Sus scrofa Neurobeachin (NBEA)

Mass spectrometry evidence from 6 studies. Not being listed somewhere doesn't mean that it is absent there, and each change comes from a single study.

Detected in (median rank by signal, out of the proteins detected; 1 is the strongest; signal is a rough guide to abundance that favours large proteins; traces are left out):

* cerebral cortex	#780 of 4600 (1 study)
* caudate nucleus	#1100 of 5100 (1 study)
* pituitary gland	#1700 of 6400 (1 study)
* heart	#1100 of 2400 (1 study)
* heart left ventricle	#2200 of 3500 (1 study)
* pancreas	#4000 of 6500 (2 studies, 3800 to 4200)